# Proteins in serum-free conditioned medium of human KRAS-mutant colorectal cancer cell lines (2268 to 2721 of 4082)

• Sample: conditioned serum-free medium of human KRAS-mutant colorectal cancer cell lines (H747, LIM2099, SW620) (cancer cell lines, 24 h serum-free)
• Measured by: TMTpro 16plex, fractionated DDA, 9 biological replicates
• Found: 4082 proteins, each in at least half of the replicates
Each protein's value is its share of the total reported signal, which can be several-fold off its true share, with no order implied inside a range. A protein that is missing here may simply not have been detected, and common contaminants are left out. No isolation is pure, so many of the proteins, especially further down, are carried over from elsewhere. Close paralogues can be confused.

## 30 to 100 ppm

| Gene name | Description |
| --- | --- |
| AACS | Acetoacetyl-CoA synthetase |
| AAMP | Angio-associated migratory cell protein |
| AARSD1 | Alanyl-tRNA editing protein Aarsd1 |
| ABI1 | Abl interactor 1 |
| ABRAXAS2 | BRISC complex subunit Abraxas 2 |
| ACADVL | Very long-chain specific acyl-CoA dehydrogenase, mitochondrial |
| ACOT1 | Acyl-coenzyme A thioesterase 1 |
| ACOT13 | Acyl-coenzyme A thioesterase 13 |
| ADGRE5 | Adhesion G protein-coupled receptor E5 |
| ADNP | Activity-dependent neuroprotector homeobox protein |
| AGO2 | Protein argonaute-2 |
| AKAP13 | A-kinase anchor protein 13 |
| AKR7A2 | Aflatoxin B1 aldehyde reductase member 2 |
| ALDH18A1 | Delta-1-pyrroline-5-carboxylate synthase |
| ALDH2 | Aldehyde dehydrogenase, mitochondrial |
| ANKFY1 | Rabankyrin-5 |
| ANXA7 | Annexin A7 |
| ANXA8L1 | Annexin A8-like protein 1 |
| AP1M2 | AP-1 complex subunit mu-2 |
| AP3M1 | AP-3 complex subunit mu-1 |
| AQR | RNA helicase aquarius |
| ARF6 | ADP-ribosylation factor 6 |
| ARHGEF2 | Rho guanine nucleotide exchange factor 2 |
| ARHGEF7 | Rho guanine nucleotide exchange factor 7 |
| ARK2N | Protein ARK2N |
| ARPIN | Arpin |
| ASMTL | Probable bifunctional dTTP/UTP pyrophosphatase/methyltransferase protein |
| ATL3 | Atlastin-3 |
| ATP1B1 | Sodium/potassium-transporting ATPase subunit beta-1 |
| ATP1B3 | Sodium/potassium-transporting ATPase subunit beta-3 |
| ATP2B4 | Plasma membrane calcium-transporting ATPase 4 |
| ATP5F1D | ATP synthase F(1) complex subunit delta, mitochondrial |
| ATP6V1H | V-type proton ATPase subunit H |
| ATRX | Transcriptional regulator ATRX |
| ATXN2 | Ataxin-2 |
| B3GAT3 | Galactosylgalactosylxylosylprotein 3-beta-glucuronosyltransferase 3 |
| B3GNT2 | N-acetyllactosaminide beta-1,3-N-acetylglucosaminyltransferase 2 |
| B4GALT3 | Beta-1,4-galactosyltransferase 3 |
| B4GALT5 | Beta-1,4-galactosyltransferase 5 |
| BABAM1 | BRISC and BRCA1-A complex member 1 |
| BCL2L13 | Bcl-2-like protein 13 |
| BIRC6 | Dual E2 ubiquitin-conjugating enzyme/E3 ubiquitin-protein ligase BIRC6 |
| BLOC1S2 | Biogenesis of lysosome-related organelles complex 1 subunit 2 |
| BMS1 | Ribosome biogenesis protein BMS1 homolog |
| BST1 | ADP-ribosyl cyclase/cyclic ADP-ribose hydrolase 2 |
| C1GALT1C1 | C1GALT1-specific chaperone 1 |
| CADM4 | Cell adhesion molecule 4 |
| CAP2 | Adenylyl cyclase-associated protein 2 |
| CASC3 | Protein CASC3 |
| CASP8 | Caspase-8 |
| CAVIN2 | Caveolae-associated protein 2 |
| CCDC47 | PAT complex subunit CCDC47 |
| CD47 | Leukocyte surface antigen CD47 |
| CD58 | Lymphocyte function-associated antigen 3 |
| CD81 | CD81 antigen |
| CDA | Cytidine deaminase |
| CDC26 | Anaphase-promoting complex subunit CDC26 |
| CDC27 | Cell division cycle protein 27 homolog |
| CDCA3 | Cell division cycle-associated protein 3 |
| CDH4 | Cadherin-4 |
| CDK13 | Cyclin-dependent kinase 13 |
| CFAP20 | Cilia- and flagella-associated protein 20 |
| CHCHD4 | Mitochondrial intermembrane space import and assembly protein 40 |
| CHMP2A | Charged multivesicular body protein 2a |
| CHMP3 | Charged multivesicular body protein 3 |
| CKS1B | Cyclin-dependent kinases regulatory subunit 1 |
| CNPY3 | Protein canopy homolog 3 |
| COL14A1 | Collagen alpha-1(XIV) chain |
| COPS7A | COP9 signalosome complex subunit 7a |
| COPS7B | COP9 signalosome complex subunit 7b |
| COPS8 | COP9 signalosome complex subunit 8 |
| CPNE8 | Copine-8 |
| CREB1 | Cyclic AMP-responsive element-binding protein 1 |
| CRIP1 | Cysteine-rich protein 1 |
| CRIP2 | Cysteine-rich protein 2 |
| CRYZL1 | Quinone oxidoreductase-like protein 1 |
| CSK | Tyrosine-protein kinase CSK |
| CST4 | Cystatin-S |
| CTBP2 | C-terminal-binding protein 2 |
| CTPS2 | CTP synthase 2 |
| CUX1 | Homeobox protein cut-like 1 |
| CYB5A | Cytochrome b5 |
| CYB5R2 | NADH-cytochrome b5 reductase 2 |
| DBR1 | Lariat debranching enzyme |
| DCK | Deoxycytidine kinase |
| DCTN3 | Dynactin subunit 3 |
| DDI2 | Protein DDI1 homolog 2 |
| DDX19A | ATP-dependent RNA helicase DDX19A |
| DDX47 | Probable ATP-dependent RNA helicase DDX47 |
| DHPS | Deoxyhypusine synthase |
| DHX38 | Pre-mRNA-splicing factor ATP-dependent RNA helicase PRP16 |
| DNAAF10 | Dynein axonemal assembly factor 10 |
| DNAJB4 | DnaJ homolog subfamily B member 4 |
| DNAJC10 | DnaJ homolog subfamily C member 10 |
| DOHH | Deoxyhypusine hydroxylase |
| DPF2 | Zinc finger protein ubi-d4 |
| DPH5 | Diphthine methyl ester synthase |
| DPY30 | Protein dpy-30 homolog |
| DR1 | Protein Dr1 |
| DRG2 | Developmentally-regulated GTP-binding protein 2 |
| DUSP23 | Dual specificity protein phosphatase 23 |
| EDC4 | Enhancer of mRNA-decapping protein 4 |
| EHBP1 | EH domain-binding protein 1 |
| EHD2 | EH domain-containing protein 2 |
| EIF2AK2 | Interferon-induced, double-stranded RNA-activated protein kinase |
| EIF2B2 | Translation initiation factor eIF2B subunit beta |
| EIF2B3 | Translation initiation factor eIF2B subunit gamma |
| ELOA | Elongin-A |
| ENG | Endoglin |
| ENSEMBL:ENSBTAP00000007350 | (Bos taurus) similar to Complement C4-A precursor |
| ENSEMBL:ENSBTAP00000034412 | (Bos taurus) similar to C4b-binding protein alpha chain |
| ENY2 | Transcription and mRNA export factor ENY2 |
| EPHB4 | Ephrin type-B receptor 4 |
| EPN1 | Epsin-1 |
| EPPK1 | Epiplakin |
| EREG | Proepiregulin |
| ESYT1 | Extended synaptotagmin-1 |
| ETFA | Electron transfer flavoprotein subunit alpha, mitochondrial |
| EVPL | Envoplakin |
| EXOSC4 | Exosome complex component RRP41 |
| EXOSC5 | Exosome complex component RRP46 |
| EXOSC6 | Exosome complex component MTR3 |
| EXOSC8 | Exosome complex component RRP43 |
| FAHD1 | Oxaloacetate tautomerase FAHD1, mitochondrial |
| FAHD2A | Oxaloacetate tautomerase FAHD2A, mitochondrial |
| FAM20B | Glycosaminoglycan xylosylkinase |
| FAS | Tumor necrosis factor receptor superfamily member 6 |
| FBXO22 | F-box only protein 22 |
| FDX1 | Adrenodoxin, mitochondrial |
| FGFR1 | Fibroblast growth factor receptor 1 |
| FHOD1 | FH1/FH2 domain-containing protein 1 |
| FKBP14 | Peptidyl-prolyl cis-trans isomerase FKBP14 |
| FKBP1A | Peptidyl-prolyl cis-trans isomerase FKBP1A |
| FLNA | Filamin-A |
| FLOT1 | Flotillin-1 |
| FMR1 | Fragile X messenger ribonucleoprotein 1 |
| FURIN | Furin |
| FUT5 | 4-galactosyl-N-acetylglucosaminide 3-alpha-L-fucosyltransferase FUT5 |
| FXN | Frataxin, mitochondrial |
| FXYD2 | Sodium/potassium-transporting ATPase subunit gamma |
| GABARAPL2 | Gamma-aminobutyric acid receptor-associated protein-like 2 |
| GALC | Galactocerebrosidase |
| GALE | UDP-glucose 4-epimerase |
| GALK1 | Galactokinase |
| GALK2 | N-acetylgalactosamine kinase |
| GATAD2B | Transcriptional repressor p66-beta |
| GBP1 | Guanylate-binding protein 1 |
| GID8 | Glucose-induced degradation protein 8 homolog |
| GINS4 | DNA replication complex GINS protein SLD5 |
| GLRX | Glutaredoxin-1 |
| GMNN | Geminin |
| GMPPB | Mannose-1-phosphate guanylyltransferase catalytic subunit beta |
| GNAI3 | Guanine nucleotide-binding protein G(i) subunit alpha-3 |
| GNG5 | Guanine nucleotide-binding protein G(I)/G(S)/G(O) subunit gamma-5 |
| GNPDA2 | Glucosamine-6-phosphate deaminase 2 |
| GPALPP1 | GPALPP motifs-containing protein 1 |
| GPATCH4 | G patch domain-containing protein 4 |
| GPKOW | G-patch domain and KOW motifs-containing protein |
| GPRC5A | Retinoic acid-induced protein 3 |
| GPRIN1 | G protein-regulated inducer of neurite outgrowth 1 |
| GRSF1 | G-rich sequence factor 1 |
| GTF2A2 | Transcription initiation factor IIA subunit 2 |
| GTF2E1 | General transcription factor IIE subunit 1 |
| GTF3C4 | General transcription factor 3C polypeptide 4 |
| H2AC20 | Histone H2A type 2-C |
| HABP4 | Intracellular hyaluronan-binding protein 4 |
| HAGH | Hydroxyacylglutathione hydrolase, mitochondrial |
| HDGFL3 | Hepatoma-derived growth factor-related protein 3 |
| HEATR3 | HEAT repeat-containing protein 3 |
| HIP1 | Huntingtin-interacting protein 1 |
| HMOX1 | Heme oxygenase 1 |
| HNRNPLL | Heterogeneous nuclear ribonucleoprotein L-like |
| HOOK3 | Protein Hook homolog 3 |
| HSBP1 | Heat shock factor-binding protein 1 |
| HSP90AA2P | Heat shock protein HSP 90-alpha A2 |
| HSPA14 | Heat shock 70 kDa protein 14 |
| IFI35 | Interferon-induced 35 kDa protein |
| IGF2BP1 | Insulin-like growth factor 2 mRNA-binding protein 1 |
| IGF2BP2 | Insulin-like growth factor 2 mRNA-binding protein 2 |
| IGFBPL1 | Insulin-like growth factor-binding protein-like 1 |
| IKBKG | NF-kappa-B essential modulator |
| INPP1 | Inositol polyphosphate 1-phosphatase |
| IRF2BP2 | Interferon regulatory factor 2-binding protein 2 |
| ITPA | Inosine triphosphate pyrophosphatase |
| JUND | Transcription factor JunD |
| KDM1A | Lysine-specific histone demethylase 1A |
| KDM2A | Lysine-specific demethylase 2A |
| KIAA1217 | Sickle tail protein homolog |
| KIF11 | Kinesin-like protein KIF11 |
| KIF2A | Kinesin-like protein KIF2A |
| KIRREL1 | Kin of IRRE-like protein 1 |
| KPNA1 | Importin subunit alpha-5 |
| KRI1 | Protein KRI1 homolog |
| KRT7 | KRT7 protein |
| L3HYPDH | Trans-3-hydroxy-L-proline dehydratase |
| LAMA1 | Laminin subunit alpha-1 |
| LANCL2 | LanC-like protein 2 |
| LIMS1 | LIM and senescent cell antigen-like-containing domain protein 1 |
| LLPH | Protein LLP homolog |
| LONP1 | Lon protease homolog, mitochondrial |
| LOXL4 | Lysyl oxidase homolog 4 |
| LRP11 | Low-density lipoprotein receptor-related protein 11 |
| LSM6 | U6 snRNA-associated Sm-like protein LSm6 |
| LTV1 | Protein LTV1 homolog |
| LXN | Latexin |
| LYPD3 | Ly6/PLAUR domain-containing protein 3 |
| LYPLA1 | Acyl-protein thioesterase 1 |
| MAD1L1 | Mitotic spindle assembly checkpoint protein MAD1 |
| MAMDC2 | MAM domain-containing protein 2 |
| MAP2K2 | Dual specificity mitogen-activated protein kinase kinase 2 |
| MAP2K3 | Dual specificity mitogen-activated protein kinase kinase 3 |
| MATN3 | Matrilin-3 |
| MCCC2 | Methylcrotonoyl-CoA carboxylase beta chain, mitochondrial |
| METAP1 | Methionine aminopeptidase 1 |
| METRNL | Meteorin-like protein |
| MFAP2 | Microfibrillar-associated protein 2 |
| MGAT4B | Alpha-1,3-mannosyl-glycoprotein 4-beta-N-acetylglucosaminyltransferase B |
| MGP | Matrix Gla protein |
| MICALL1 | MICAL-like protein 1 |
| MIEN1 | Migration and invasion enhancer 1 |
| MOB1B | MOB kinase activator 1B |
| MORF4L1 | Mortality factor 4-like protein 1 |
| MORF4L2 | Mortality factor 4-like protein 2 |
| MOV10 | Helicase MOV-10 |
| MPHOSPH6 | M-phase phosphoprotein 6 |
| MPST | 3-mercaptopyruvate sulfurtransferase |
| MPZL1 | Myelin protein zero-like protein 1 |
| MTHFD2 | Bifunctional methylenetetrahydrofolate dehydrogenase/cyclohydrolase, mitochondrial |
| MTR | Methionine synthase |
| MUC1 | Mucin-1 |
| MXRA8 | Matrix remodeling-associated protein 8 |
| MYO1B | Unconventional myosin-Ib |
| MYO1E | Unconventional myosin-Ie |
| NADSYN1 | Glutamine-dependent NAD(+) synthetase |
| NCAPG | Condensin complex subunit 3 |
| NCOA5 | Nuclear receptor coactivator 5 |
| NDE1 | Nuclear distribution protein nudE homolog 1 |
| NDUFAF2 | NADH dehydrogenase [ubiquinone] 1 alpha subcomplex assembly factor 2 |
| NDUFS6 | NADH dehydrogenase [ubiquinone] iron-sulfur protein 6, mitochondrial |
| NECAP2 | Adaptin ear-binding coat-associated protein 2 |
| NECTIN4 | Nectin-4 |
| NEMF | Ribosome quality control complex subunit NEMF |
| NFU1 | NFU1 iron-sulfur cluster scaffold homolog, mitochondrial |
| NFYC | Nuclear transcription factor Y subunit gamma |
| NIP7 | 60S ribosome subunit biogenesis protein NIP7 homolog |
| NOC3L | Nucleolar complex protein 3 homolog |
| NOL6 | Nucleolar protein 6 |
| NOP14 | Nucleolar protein 14 |
| NPM3 | Nucleoplasmin-3 |
| NPW | Neuropeptide W |
| NR2C2AP | Nuclear receptor 2C2-associated protein |
| NRBP1 | Nuclear receptor-binding protein |
| NT5C | 5'(3')-deoxyribonucleotidase, cytosolic type |
| NT5C2 | Cytosolic purine 5'-nucleotidase |
| NT5C3A | Cytosolic 5'-nucleotidase 3A |
| NUDCD2 | NudC domain-containing protein 2 |
| NUDT16 | U8 snoRNA-decapping enzyme |
| NUDT3 | Diphosphoinositol polyphosphate phosphohydrolase 1 |
| NUP35 | Nucleoporin NUP35 |
| NXF1 | Nuclear RNA export factor 1 |
| OAT | Ornithine aminotransferase, mitochondrial |
| OCIAD1 | OCIA domain-containing protein 1 |
| OCLN | Occludin |
| ORC2 | Origin recognition complex subunit 2 |
| OSBPL8 | Oxysterol-binding protein-related protein 8 |
| OSGEP | tRNA N6-adenosine threonylcarbamoyltransferase |
| OSMR | Oncostatin-M-specific receptor subunit beta |
| OXR1 | Oxidation resistance protein 1 |
| PAK1 | Serine/threonine-protein kinase PAK 1 |
| PARVA | Alpha-parvin |
| PBK | Lymphokine-activated killer T-cell-originated protein kinase |
| PCDHGC3 | Protocadherin gamma-C3 |
| PCYT1A | Choline-phosphate cytidylyltransferase A |
| PDGFB | Platelet-derived growth factor subunit B |
| PDGFRL | Platelet-derived growth factor receptor-like protein |
| PDHA1 | Pyruvate dehydrogenase E1 component subunit alpha, somatic form, mitochondrial |
| PDIA5 | Protein disulfide-isomerase A5 |
| PDLIM2 | PDZ and LIM domain protein 2 |
| PDRG1 | p53 and DNA damage-regulated protein 1 |
| PDXP | Chronophin |
| PDZD11 | PDZ domain-containing protein 11 |
| PEF1 | Peflin |
| PELO | Protein pelota homolog |
| PELP1 | Proline-, glutamic acid- and leucine-rich protein 1 |
| PGK2 | Phosphoglycerate kinase 2 |
| PGM2L1 | Glucose 1,6-bisphosphate synthase |
| PHAX | Phosphorylated adapter RNA export protein |
| PHB1 | Prohibitin 1 |
| PHLDB2 | Pleckstrin homology-like domain family B member 2 |
| PIK3IP1 | Phosphoinositide-3-kinase-interacting protein 1 |
| PITPNA | Phosphatidylinositol transfer protein alpha isoform |
| PKN2 | Serine/threonine-protein kinase N2 |
| PLCG1 | 1-phosphatidylinositol 4,5-bisphosphate phosphodiesterase gamma-1 |
| PLD3 | 5'-3' exonuclease PLD3 |
| PMPCB | Mitochondrial-processing peptidase subunit beta |
| POLR1B | DNA-directed RNA polymerase I subunit RPA2 |
| POMP | Proteasome maturation protein |
| PPFIA1 | Liprin-alpha-1 |
| PPFIBP1 | Liprin-beta-1 |
| PPM1A | Protein phosphatase 1A |
| PPM1B | Protein phosphatase 1B |
| PPP1CB | Serine/threonine-protein phosphatase PP1-beta catalytic subunit |
| PPP1R14B | Protein phosphatase 1 regulatory subunit 14B |
| PPP4R1 | Serine/threonine-protein phosphatase 4 regulatory subunit 1 |
| PRTFDC1 | Phosphoribosyltransferase domain-containing protein 1 |
| PSMF1 | Proteasome inhibitor PI31 subunit |
| PTGES2 | Prostaglandin E synthase 2 |
| PTPN23 | Tyrosine-protein phosphatase non-receptor type 23 |
| PUDP | Pseudouridine-5'-phosphatase |
| PUM1 | Pumilio homolog 1 |
| PUM3 | Pumilio homolog 3 |
| PUS1 | Pseudouridylate synthase 1 homolog |
| RAB3GAP1 | Rab3 GTPase-activating protein catalytic subunit |
| RABEP1 | Rab GTPase-binding effector protein 1 |
| RABGGTB | Geranylgeranyl transferase type-2 subunit beta |
| RABIF | Guanine nucleotide exchange factor MSS4 |
| RACGAP1 | Rac GTPase-activating protein 1 |
| RAP1B | Ras-related protein Rap-1b |
| RAP2B | Ras-related protein Rap-2b |
| RBM15 | RNA-binding protein 15 |
| RBM26 | RNA-binding protein 26 |
| RBM27 | RNA-binding protein 27 |
| RBM33 | RNA-binding protein 33 |
| RCOR1 | REST corepressor 1 |
| RELA | Transcription factor p65 |
| RGS10 | Regulator of G-protein signaling 10 |
| RHEB | GTP-binding protein Rheb |
| RHOA | Transforming protein RhoA |
| RMDN1 | Regulator of microtubule dynamics protein 1 |
| RMDN3 | Regulator of microtubule dynamics protein 3 |
| RNASEH2A | Ribonuclease H2 subunit A |
| RNF213 | E3 ubiquitin-protein ligase RNF213 |
| RPA2 | Replication protein A 32 kDa subunit |
| RPA3 | Replication protein A 14 kDa subunit |
| RPL26 | Large ribosomal subunit protein uL24 |
| RPL36A | Large ribosomal subunit protein eL42 |
| RPN1 | Dolichyl-diphosphooligosaccharide--protein glycosyltransferase subunit 1 |
| RRAS | Ras-related protein R-Ras |
| RRP1 | Ribosomal RNA processing protein 1 homolog A |
| RTCA | RNA 3'-terminal phosphate cyclase |
| S100A14 | Protein S100-A14 |
| SAMD9 | Sterile alpha motif domain-containing protein 9 |
| SAMHD1 | Deoxynucleoside triphosphate triphosphohydrolase SAMHD1 |
| SAP18 | Histone deacetylase complex subunit SAP18 |
| SBNO1 | Protein strawberry notch homolog 1 |
| SCAF8 | SR-related and CTD-associated factor 8 |
| SCLY | Selenocysteine lyase |
| SCYL2 | SCY1-like protein 2 |
| SEC23B | Protein transport protein Sec23B |
| SEC24D | Protein transport protein Sec24D |
| SERINC5 | Serine incorporator 5 |
| SETD3 | Actin-histidine N-methyltransferase |
| SEZ6L2 | Seizure 6-like protein 2 |
| SHISA5 | Protein shisa-5 |
| SLC16A1 | Monocarboxylate transporter 1 |
| SLC39A10 | Zinc transporter ZIP10 |
| SLIRP | SRA stem-loop-interacting RNA-binding protein, mitochondrial |
| SLIT2 | Slit homolog 2 protein |
| SMAP1 | Stromal membrane-associated protein 1 |
| SMPDL3A | Cyclic GMP-AMP phosphodiesterase SMPDL3A |
| SMYD5 | Protein-lysine N-trimethyltransferase SMYD5 |
| SNCA | Alpha-synuclein |
| SNX27 | Sorting nexin-27 |
| SNX9 | Sorting nexin-9 |
| SORBS3 | Vinexin |
| SPAG7 | Sperm-associated antigen 7 |
| SPECC1L | Cytospin-A |
| SRP54 | Signal recognition particle subunit SRP54 |
| SRSF5 | Serine/arginine-rich splicing factor 5 |
| SSNA1 | Microtubule nucleation factor SSNA1 |
| STAM2 | Signal transducing adapter molecule 2 |
| STC1 | Stanniocalcin-1 |
| STK26 | Serine/threonine-protein kinase 26 |
| STK39 | STE20/SPS1-related proline-alanine-rich protein kinase |
| STRN3 | Striatin-3 |
| STUB1 | E3 ubiquitin-protein ligase CHIP |
| STX12 | Syntaxin-12 |
| STXBP2 | Syntaxin-binding protein 2 |
| STXBP3 | Syntaxin-binding protein 3 |
| SUGP1 | SURP and G-patch domain-containing protein 1 |
| SURF6 | Surfeit locus protein 6 |
| SYNGR2 | Synaptogyrin-2 |
| TACC1 | Transforming acidic coiled-coil-containing protein 1 |
| TAOK3 | Serine/threonine-protein kinase TAO3 |
| TARDBP | TAR DNA-binding protein 43 |
| TBCD | Tubulin-specific chaperone D |
| TIMM50 | Mitochondrial import inner membrane translocase subunit TIM50 |
| TIMM8B | Mitochondrial import inner membrane translocase subunit Tim8 B |
| TMEM106B | Transmembrane protein 106B |
| TMF1 | TATA element modulatory factor |
| TMX1 | Thioredoxin-related transmembrane protein 1 |
| TNFAIP6 | Tumor necrosis factor-inducible gene 6 protein |
| TNFRSF19 | Tumor necrosis factor receptor superfamily member 19 |
| TNS3 | Tensin-3 |
| TOX4 | TOX high mobility group box family member 4 |
| TPPP3 | Tubulin polymerization-promoting protein family member 3 |
| TPST1 | Protein-tyrosine sulfotransferase 1 |
| TRAF2 | TNF receptor-associated factor 2 |
| TRIAP1 | TP53-regulated inhibitor of apoptosis 1 |
| TRIM16 | Tripartite motif-containing protein 16 |
| TRIP13 | Pachytene checkpoint protein 2 homolog |
| TRIP4 | Activating signal cointegrator 1 |
| TRMT112 | Multifunctional methyltransferase subunit TRM112-like protein |
| TSKU | Tsukushi |
| TUBB3 | Tubulin beta-3 chain |
| TUBG1 | Tubulin gamma-1 chain |
| TXN2 | Thioredoxin, mitochondrial |
| TXNRD2 | Thioredoxin reductase 2, mitochondrial |
| UBA5 | Ubiquitin-like modifier-activating enzyme 5 |
| UBE2E1 | Ubiquitin-conjugating enzyme E2 E1 |
| UBE2O | (E3-independent) E2 ubiquitin-conjugating enzyme |
| UBE2S | Ubiquitin-conjugating enzyme E2 S |
| UBE2T | Ubiquitin-conjugating enzyme E2 T |
| UBE2Z | Ubiquitin-conjugating enzyme E2 Z |
| UBE3A | Ubiquitin-protein ligase E3A |
| UBQLN2 | Ubiquilin-2 |
| UBR7 | Putative E3 ubiquitin-protein ligase UBR7 |
| UBXN4 | UBX domain-containing protein 4 |
| UMPS | Uridine 5'-monophosphate synthase |
| UPF2 | Regulator of nonsense transcripts 2 |
| UPF3B | Regulator of nonsense transcripts 3B |
| UPP1 | Uridine phosphorylase 1 |
| UQCRH | Cytochrome b-c1 complex subunit 6, mitochondrial |
| USP11 | Ubiquitin carboxyl-terminal hydrolase 11 |
| USP8 | Ubiquitin carboxyl-terminal hydrolase 8 |
| UTP18 | U3 small nucleolar RNA-associated protein 18 homolog |
| UTP3 | Something about silencing protein 10 |
| UTRN | Utrophin |
| VAC14 | Protein VAC14 homolog |
| VCL | Vinculin |
| VIRMA | Protein virilizer homolog |
| VPS25 | Vacuolar protein-sorting-associated protein 25 |
| VPS26B | Vacuolar protein sorting-associated protein 26B |
| VRK1 | Serine/threonine-protein kinase VRK1 |
| WDR11 | WD repeat-containing protein 11 |
| WDR43 | WD repeat-containing protein 43 |
| WDR45B | WD repeat domain phosphoinositide-interacting protein 3 |
| WDR48 | WD repeat-containing protein 48 |
| WDR70 | WD repeat-containing protein 70 |
| WDR82 | WD repeat-containing protein 82 |
| WFDC2 | WAP four-disulfide core domain protein 2 |
| WRNIP1 | ATPase WRNIP1 |
| WTAP | Pre-mRNA-splicing regulator WTAP |
| YIPF3 | Protein YIPF3 |
| YTHDF2 | YTH domain-containing family protein 2 |
| YWHAE | 14-3-3 protein epsilon |
| ZC3H13 | Zinc finger CCCH domain-containing protein 13 |
| ZFAND6 | AN1-type zinc finger protein 6 |
| ZMYND8 | MYND-type zinc finger-containing chromatin reader ZMYND8 |
| ZNF326 | DBIRD complex subunit ZNF326 |
| ZNF428 | Zinc finger protein 428 |
| ZNF622 | Cytoplasmic 60S subunit biogenesis factor ZNF622 |
| ZNF830 | Zinc finger protein 830 |
| ZW10 | Centromere/kinetochore protein zw10 homolog |